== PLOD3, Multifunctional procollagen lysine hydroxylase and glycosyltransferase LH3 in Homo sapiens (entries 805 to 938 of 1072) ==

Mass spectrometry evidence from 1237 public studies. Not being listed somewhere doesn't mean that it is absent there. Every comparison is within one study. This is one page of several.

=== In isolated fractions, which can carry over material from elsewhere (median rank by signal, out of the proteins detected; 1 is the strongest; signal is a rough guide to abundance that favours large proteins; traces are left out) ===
- AGS cells, extracellular vesicles (Homo sapiens with Helicobacter pylori)  #460 of 1600 (1 study)
- HS-5 cells, culture medium  #500 of 1900 (1 study)
- N/TERT keratinocytes, cell surface  #650 of 2800 (1 study)
- HepG2 cells, mitochondria  #500 of 1700 (1 study)
- K562 cells, NP-40-soluble fraction  #900 of 5400 (1 study)
- NB-EBC1 cells, plasma membrane  #900 of 5000 (1 study)
- nasal epithelial cells, mucus  #810 of 4000 (1 study)
- PC-3 cells, membranes  #880 of 4600 (1 study)
- HAP1 cells, mitochondria  #690 of 2700 (1 study)
- BxPC-3 cells, culture medium  #680 of 2600 (1 study)
- pancreatic cancer cell lines, cell surface  #800 of 3600 (1 study)
- SH-SY5Y cells, mitochondria  #740 of 3000 (1 study)
- SH-SY5Y cells, plasma membrane  #940 of 4600 (1 study)
- LNCaP cells, extracellular vesicles  #860 of 3800 (1 study)
- L363 cells, cell surface  #760 of 3000 (1 study)
- SK-N-AS cells, plasma membrane  #920 of 4400 (1 study)
- NCCIT cells, membranes  #820 of 3400 (1 study)
- HEK293T cells, mitochondria  #740 of 2700 (1 study)
- K562 cells, mitochondria insoluble fraction  #740 of 2700 (1 study)
- NBL-S cells, plasma membrane  #1000 of 4800 (1 study)
- iPSC-derived cardiac fibroblast matrix, decellularized extracellular matrix  #1100 of 5700 (1 study)
- myotubes, culture medium  #740 of 2500 (1 study)
- SK-N-BE(2)-C cells, plasma membrane  #1100 of 4900 (1 study)
- bronchial epithelial cells, mucus  #940 of 4000 (1 study)
- NCI-H358 cells in decellularized lung scaffold, extracellular matrix extract (Homo sapiens with Rattus norvegicus)  #820 of 3000 (1 study)
- fibroblasts, mitochondria-enriched membranes  #860 of 3100 (1 study)
- pancreatic cancer cell lines, nucleus  #840 of 2800 (1 study)
- neuroblastoma xenograft, plasma membrane  #1100 of 4400 (1 study)
- MDA-MB-231 cells, nucleus  #1200 of 4600 (1 study)
- BEAS-2B cells, nucleus  #1000 of 3600 (1 study)
- HEK293F cells, microsomes  #1000 of 3500 (1 study)
- PC-3 cells, extracellular vesicles  #1000 of 3600 (1 study)
- HEK293 cells, nucleoplasm  #1100 of 4000 (1 study)
- HCT116 cells, nucleus  #1400 of 4700 (1 study)
- Huh7 cells, cytoplasm  #1700 of 5700 (1 study)

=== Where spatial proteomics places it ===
- endoplasmic reticulum  U2OS cells, Flp-In 293 cells, MRC-5 cells, fibroblasts, HFFF2 cells, liver, HEK293 cells, SGBS adipocytes, THP-1 cells, iNeurons, A549 cells

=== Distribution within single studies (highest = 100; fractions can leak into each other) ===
- central nervous system cancer cell lines 100, skin cancer cell lines 83, thyroid cancer cells 81, soft tissue cancer cell lines 70, down to haematopoietic and lymphoid cancer cell lines 24
- HBMEC/ciB cells crude membranes 100, hCMEC/D3 cells crude membranes 63, HBMEC/ciB cells plasma membrane 56, hCMEC/D3 cells plasma membrane 43
- HCC1569 cells 100, BT-549 cells 38, HCC70 cells 25, HCC1954 cells 24, down to MCF7 cells 17
- MDA-MB-157 cells 100, SUM149PT cells 55, BT-20 cells 52, HCC1143 cells 48, down to T47D cells 26
- BT-549 cells 100, HCC2157 cells 79, MDA-MB-231 cells 55, HCC1937 cells 54, down to HCC1599 cells 32
- hepatic stellate cells 100, liver sinusoidal endothelial cells 57, Kupffer cells 19, hepatocytes 6
- foreskin fibroblasts 100, embryoid bodies 34, induced pluripotent stem cells 22
- HT-29 cells 100, RKO cells 55, induced pluripotent stem cells 30
- foreskin fibroblasts 100, embryoid bodies 41, embryonic stem cells 34
- foreskin fibroblasts 100, embryoid bodies 36, embryonic stem cells 32
- A-498 cells 100, Caki-2 cells 48, ACHN cells 30, Caki-1 cells 30, down to ECRF24 cells 27
- HL-60 cells 100, U-937 cells 73, UT-7 cells 54, Mono-Mac-6 cells 49, down to KG-1a cells 1
- SK-MEL-3 cells 100, RPMI-7951 cells 87, A375 cells 77, SH-4 cells 58, down to SK-MEL-1 cells 12
- SEM cells 100, ALL-PO cells 87, LC4-1 cells 73, SUP-B15 cells 73, down to MN-60 cells 27
- SU.86.86 cells 100, TT cells 92, KYSE-270 cells 59, COR-L24 cells 49
- foreskin fibroblasts 100, embryonic stem cells 2, 2102Ep cells 2
- iPSC-derived endothelial cells 100, HUVEC 56, induced pluripotent stem cells 11
- fractions of trophectoderm stem cells: whole 100, nanovesicles 70, extracellular vesicles 37
- SK-N-AS cells 100, CAL-33 cells 60, HEK293T cells 29, Jurkat cells 7
- stromal vascular fraction 100, white adipose tissue 42, adipocytes 35
- RPE1 cells 100, U2OS cells 99, HCT116 cells 59, HEK293T cells 47
- SNU-387 cells 100, SNU-182 cells 63, Huh7 cells 49, Hep3B cells 46, down to HuH-1 cells 16
- SK-MEL-2 cells 100, NCI-H1975 cells 45, MCF7 cells 44, SK-MEL-147 cells 42, down to Jurkat cells 3
- AsPC-1 cells 100, MIA PaCa-2 cells 98, SW1990 cells 90, PANC-1 cells 88, down to HPAC cells 45
- MCF7 cells 100, GAMG cells 73, HepG2 cells 66, U2OS cells 45, down to Jurkat cells 11
- SNU-387 cells 100, SNU-182 cells 64, Huh7 cells 50, Hep3B cells 47, down to HuH-1 cells 16
- NCI-H1975 cells culture medium 100, NCI-H1437 cells culture medium 40, NCI-H23 cells culture medium 15
- GIN31 cells 100, GIN8 cells 64, GIN28 cells 44, astrocytes 43
- GIN31 cells membranes 100, GIN8 cells membranes 58, GIN28 cells membranes 37, astrocytes membranes 35
- pancreatic stellate cells 100, PANC-1 and stellate cell co-culture 40, PANC-1 cells 14
- OVSAHO cells 100, KURAMOCHI cells 70, CaOV3 cells 43, ES-2 cells 36, down to NIH:OVCAR-3 cells 19
- BT-549 cells 100, MCF10A cells 38, MDA-MB-231 cells 21
- fractions of HEK293T cells: REEP5-positive ER membrane vesicles 100, microsomes 28, whole 16
- fractions of HEK293T cells: SEC61b-positive ER membrane vesicles 100, microsomes 26, whole 12
- fractions of MDA-MB-231 cells: motile vesicles 100, large extracellular vesicles 59, blebbisomes 41, small extracellular vesicles 11

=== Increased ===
- 6 Gy irradiation (48 h) vs untreated, in PBRM1 knockout cells [human 1BR3-hTERT immortalized fibroblasts]: 1.4× (n=2)
- long-term zinc treatment vs untreated [human 22Rv1 prostate cancer cells]: 1.5× (n=3)
- 22Rv1 prostate cancer cells vs benign RWPE-1 cells, both in MEM [human 22Rv1 prostate cancer cells vs human RWPE-1 benign prostate epithelial cells]: 1.9× (n=3)
- doxycycline-induced EWSR1-FLI1 knockdown vs untreated [human A673 Ewing sarcoma cells with doxycycline-inducible EWSR1-FLI1 shRNA]: 1.7× (n=3)
- adrenocortical tumour vs normal adrenal tissue [adrenal gland tissue from children]: 2× (n=32)
- EBV infection (4 days) vs uninfected [primary B cells isolated from human peripheral blood and cultured]: 1.8× (n=3)
- EBV infection (7 days) vs uninfected [primary B cells isolated from human peripheral blood and cultured]: 1.6× (n=3)
- EBV infection (14 days) vs uninfected [primary B cells isolated from human peripheral blood and cultured]: 1.8× (n=3)
- EBV infection (28 days) vs uninfected [primary B cells isolated from human peripheral blood and cultured]: 1.7× (n=3)
- 50 µM morphine (24 h) vs untreated [extracellular vesicles released by primary human brain microvascular endothelial cells grown in culture]: 1.5× (n=3)
- BT-549 triple-negative breast cancer cells vs non-tumorigenic MCF-10A cells [human BT-549 breast cancer cells vs human MCF-10A breast epithelial cells]: 2.7× (n=9)
- development group (neonates and infants) vs children and adults [brain microvessels isolated from post-mortem human cortex]: 2.4× (n=10)
- primary colorectal cancer tumour vs normal colon tissue [formalin-fixed paraffin-embedded tissue from colorectal cancer patients]: 2.1× (n=16)
- colorectal cancer tumor vs adjacent normal tissue [colon tissue from colorectal cancer patients]: 1.8× (n=45)
- microsatellite stable colorectal cancer vs healthy colon [newly synthesized secreted proteins in culture medium of patient-derived colon organoids]: 11× (n=3)
- colorectal adenocarcinoma vs matched benign colonic mucosa [colorectal adenocarcinoma tissue of colorectal cancer patients vs colonic mucosa of colorectal cancer patients]: 2.9× (n=15)
- TXNIP knockout vs non-targeting control [serum-free conditioned medium (secretome) of human DLD1 colorectal cancer cells]: 1.5× (n=3)
- embryoid bodies vs iPSCs [embryoid bodies differentiated from human hi12 iPSCs vs human hi12 induced pluripotent stem cells]: 1.5× (n=3)
- neoplastic parenchyma vs histologically healthy acinar parenchyma [microdissected parenchymal regions of pancreas from pancreatic ductal adenocarcinoma patients]: 2.6× (n=9)
- STIL vs FOXJ1-negative epithelium [laser-microdissected epithelial cells from human fallopian tube lesions and high-grade serous carcinoma]: 1.7× (n=8)
- p53 signature vs FOXJ1-negative epithelium [laser-microdissected epithelial cells from human fallopian tube lesions and high-grade serous carcinoma]: 1.6× (n=5)
- invasive carcinoma vs FOXJ1-negative epithelium [laser-microdissected epithelial cells from human fallopian tube lesions and high-grade serous carcinoma]: 1.8× (n=6)
- E326K GCase overexpression vs empty vector [human Flp-In T-REx HEK293 cells inducibly expressing V5-FLAG-tagged GCase or empty vector]: 1.4× (n=2)
- MRPS27 knockout vs wild type [human HEK293 cells]: 1.7× (n=4)
- COX6B1 knockout vs wild type [human HEK293 cells]: 1.6× (n=3)
- ATP5F1B knockout vs wild type [human HEK293 cells]: 2.1× (n=3)
- SDHA knockout vs control [human HEK293 cells]: 1.8× (n=3)
- chronic heat stress 39 °C for 4 days vs 37 °C, wild type [human HEK293T cells]: 1.5× (n=3)
- cysteine-free medium vs complete medium (24 h) [human HEK293T cells]: 1.8× (n=4)
- MG132 vs DMSO in cysteine-free medium [human HEK293T cells]: 2.2× (n=4)
- MLN4924 vs DMSO in cysteine-free medium [human HEK293T cells]: 2.1× (n=4)
- vaccinia virus infection (18 h) vs mock [human HFFF-TERT fibroblasts, cell-surface glycoprotein enrichment]: 1.7× (n=2)
- PHD2 and GSTP1 double knockout vs control [human HT29 colorectal cancer cells]: 1.6× (n=3)
- induced hepatocytes vs iPSCs, both control [induced hepatocytes differentiated from human iPSCs in culture vs human induced pluripotent stem cells]: 1.9× (n=5)
- day 1 vs day 0 of neuronal differentiation [H9 human embryonic stem cells differentiating into induced neurons by NGN2 induction]: 1.3× (n=2)
- FAM134A/B/C, TEX264 and CCPG1 quintuple knockout vs wild type [day-12 induced neurons derived from human H9 embryonic stem cells]: 1.5× (n=3)
- ATG12 knockout vs wild type [day-12 induced neurons derived from human H9 embryonic stem cells]: 1.4× (n=3)
- ATG12 knockout vs wild type [human H9 embryonic stem cell-derived induced neurons at day 20 of differentiation]: 1.4× (n=4)
- JC polyomavirus infection (day 14) vs mock infection [small extracellular vesicles from the supernatant of human iPSC-derived astrocytes]: 1.9× (n=4)
- JC polyomavirus infection (day 21) vs mock infection [small extracellular vesicles from the supernatant of human iPSC-derived astrocytes]: 2.4× (n=4)
- iPSC-derived endothelial cells (day 21) vs undifferentiated iPSCs [human iPSC-derived endothelial cells vs human induced pluripotent stem cells]: 9.3× (n=3)
- day 17 of differentiation vs day 0 [human induced pluripotent stem cells differentiated into keratinocytes in culture]: 1.5× (n=5)
- day 4 of differentiation vs day 0 iPSCs [human Ff-I01 iPSCs differentiated into hepatocyte-like cells in 2D culture]: 1.6× (n=2)
- day 7 of differentiation vs day 0 iPSCs [human Ff-I01 iPSCs differentiated into hepatocyte-like cells in 2D culture]: 2.7× (n=3)
- day 9 of differentiation vs day 0 iPSCs [human Ff-I01 iPSCs differentiated into hepatocyte-like cells in 2D culture]: 3× (n=3)
- day 11 of differentiation vs day 0 iPSCs [human Ff-I01 iPSCs differentiated into hepatocyte-like cells in 2D culture]: 3.2× (n=3); this study has 3 more such comparisons
- CTL019 CAR-T cells (3 days) vs no CAR-T cells, non-targeting control [human JeKo-1 mantle cell lymphoma cells with CRISPR activation]: 2.8× (n=3)
- erdafitinib-resistant vs parental [human JMSU1 bladder cancer cells]: 2× (n=3)
- chronic BRAF-inhibitor resistant vs parental, both DMSO-treated [human K029A melanoma cells]: 1.5× (n=3)
- hepatocellular carcinoma tumor vs adjacent non-tumor tissue [liver tissue from patients with hepatocellular carcinoma]: 2.6× (n=124)
- hepatocellular carcinoma tumor vs adjacent non-tumorous liver [immune cell-depleted cell pellets (tumor, hepatocyte and stromal cells) from liver tissue of patients with hepatocellular carcinoma]: 3× (n=29)
- severe alcohol-related hepatitis vs healthy liver [RIPA-soluble protein fraction of human liver tissue]: 1.8× (n=11)
- M1 macrophages vs monocytes [monocyte-derived myeloid cells from healthy human blood donors vs monocytes from healthy human blood donors]: 5.6× (n=3)
- M2 macrophages vs monocytes [monocyte-derived myeloid cells from healthy human blood donors vs monocytes from healthy human blood donors]: 4.6× (n=3)
- co-culture with neural progenitor cells vs spheroids alone [human MCF-7 breast cancer cells FACS-sorted from 3D spheroids]: 1.4× (n=4)
- long-term estrogen-deprived (LTED) vs parental, both serum-starved and unstimulated [human MCF7 breast cancer cells]: 2.4× (n=3)
- tamoxifen-resistant (TAMR) vs parental, both serum-starved and unstimulated [human MCF7 breast cancer cells]: 2.1× (n=3)
- long-term estrogen-deprived (LTED) cells in their own estrogen-free medium vs parental cells in normal medium [human MCF7 breast cancer cells]: 1.8× (n=3)
- tamoxifen-resistant (TAMR) cells with 4-hydroxytamoxifen vs parental cells in normal medium [human MCF7 breast cancer cells]: 1.6× (n=3)
- long-term estrogen deprivation vs parental regular medium [human MCF7 breast cancer cells]: 2.1× (n=3)
- palbociclib (7 days) vs DMSO, in serum-containing medium [human MDA-MB-231 breast cancer cells]: 1.4× (n=2)
- palbociclib (7 days) vs DMSO, serum-free medium for the last 24 h [human MDA-MB-231 breast cancer cells]: 1.5× (n=3)
- doxycycline-induced CDS2 knockout vs DMSO vehicle [human OMM2.5 uveal melanoma cells expressing Cas9 with a doxycycline-inducible CDS2 sgRNA]: 1.3× (n=3)